# Protein SanA (sanA) in Escherichia coli

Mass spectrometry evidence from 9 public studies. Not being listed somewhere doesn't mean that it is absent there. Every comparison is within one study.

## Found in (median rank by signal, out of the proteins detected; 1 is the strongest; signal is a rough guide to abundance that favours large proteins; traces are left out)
- cultured cells  no. 1200 of 2100 (4 studies, 1000 to 1800)
- biofilm  no. 1800 of 2500 (1 study)
- cultured cells (Escherichia coli with Escherichia virus T7)  no. 1800 of 2700 (1 study)

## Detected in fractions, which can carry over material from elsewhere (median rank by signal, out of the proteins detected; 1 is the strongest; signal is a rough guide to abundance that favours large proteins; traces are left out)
- cultured cells, membrane vesicles, gradient fraction 5  no. 570 of 2000 (1 study)

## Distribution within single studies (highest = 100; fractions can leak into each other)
- fractions of cultured cells: membrane vesicles, gradient fraction 5 100, membrane vesicles, gradient fraction 4 94, membrane vesicles, gradient fraction 6 87, membrane vesicles, gradient fraction 3 81, down to membrane vesicles, gradient fraction 2 50

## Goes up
- sdsR deletion vs wild type [Escherichia coli K-12 MG1655 cells grown in Gutnick minimal medium and nitrogen-starved for 24 h]: 1.3× (n=3)
- nitroxoline-resistant mutant M7 vs wild type [Escherichia coli ATCC 25922 grown to early stationary phase in Mueller-Hinton broth]: 1.5× (n=4)

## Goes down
- valine added vs no addition, editing-deficient IleRS with clpB deletion [Escherichia coli K-12 cells]: 1.5× (n=4)